Drosophila melanogaster mRpL54, Large ribosomal subunit protein mL54 [Q9W2M8]

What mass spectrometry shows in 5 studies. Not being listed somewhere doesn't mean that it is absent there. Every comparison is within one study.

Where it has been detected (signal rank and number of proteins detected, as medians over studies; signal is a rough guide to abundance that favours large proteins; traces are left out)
• flight muscle | no. 1100 of 2200 (1 study)
• testis | no. 2600 of 5700 (1 study)

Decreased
• P. entomophila infection (16 h) vs uninfected, in dissected guts of adult female Drosophila melanogaster: 1.6-fold (n=5)

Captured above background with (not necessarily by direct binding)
• UV crosslinked vs non-crosslinked, in oligo-dT polyA+ RNA pull-downs from Drosophila S2 cells: quantified only in UV (n=3)

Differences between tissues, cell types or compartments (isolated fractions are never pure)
• jump muscle vs flight muscle, in Drosophila melanogaster: 3.5-fold lower (n=2)